AUG4 – AUGMIN subunit 4 in Arabidopsis thaliana

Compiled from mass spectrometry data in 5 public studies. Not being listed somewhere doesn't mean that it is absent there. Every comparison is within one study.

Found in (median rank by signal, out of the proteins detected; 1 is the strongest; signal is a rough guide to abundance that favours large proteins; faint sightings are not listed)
  seedling [#3600 of 5500 (2 studies, 3100 to 4100)]
  whole plant [#6100 of 10000 (1 study)]

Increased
  150 mM NaCl for 2 days vs untreated, in Col-0 — seedlings of Arabidopsis thaliana Col-0 — quantified only in Col-0 salt (n=3)

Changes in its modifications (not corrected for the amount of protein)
  K120 ubiquitination (K-ε-GG) (Q8GYM3): dexamethasone (10 µM, 6 h, VND7 induction) vs mock, in VND7-VP16-GR line — 10-day-old Arabidopsis thaliana seedlings — 1.6× higher (n=4)